Macaca mulatta 26S proteasome non-ATPase regulatory subunit 1 (PSMD1)

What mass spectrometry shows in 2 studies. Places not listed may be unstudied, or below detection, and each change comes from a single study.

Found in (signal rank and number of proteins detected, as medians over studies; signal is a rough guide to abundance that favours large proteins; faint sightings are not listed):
- adrenal gland	no. 1100 of 7100 (1 study)
- thymus	no. 1200 of 6800 (1 study)
- seminal plasma	no. 620 of 1600 (1 study)
- pituitary gland	no. 1300 of 7200 (1 study)
- frontal pole	no. 1300 of 6000 (1 study)
- hippocampus	no. 1300 of 5800 (1 study)
- pancreas	no. 1300 of 5300 (1 study)
- stomach	no. 1600 of 6600 (1 study)
- thyroid gland	no. 1400 of 5000 (1 study)
- spleen	no. 1600 of 6400 (1 study)
- liver	no. 1400 of 4900 (1 study)
- superior temporal gyrus	no. 1600 of 6000 (1 study)
- hypothalamus	no. 1600 of 6100 (1 study)
- supramarginal gyrus	no. 1700 of 6200 (1 study)
- lung	no. 1700 of 6200 (1 study)
- kidney	no. 1700 of 5900 (1 study)
- duodenum	no. 1700 of 5900 (1 study)
- fallopian tube	no. 1800 of 6400 (1 study)
- cecum	no. 1900 of 6500 (1 study)
- aortic arch	no. 1700 of 4800 (1 study)
- ovary	no. 1600 of 4400 (1 study)
- carotid artery	no. 1700 of 4500 (1 study)
- skin of back	no. 2000 of 5300 (1 study)
- skeletal muscle	no. 1300 of 2000 (1 study)
- ileocecum	no. 2200 of 5300 (1 study)
- uterus	no. 2200 of 4800 (1 study)
- facial skin	no. 1900 of 3400 (1 study)
- femoral vein	no. 1900 of 3300 (1 study)
- heart	no. 1900 of 3300 (1 study)
- femoral artery	no. 2100 of 3500 (1 study)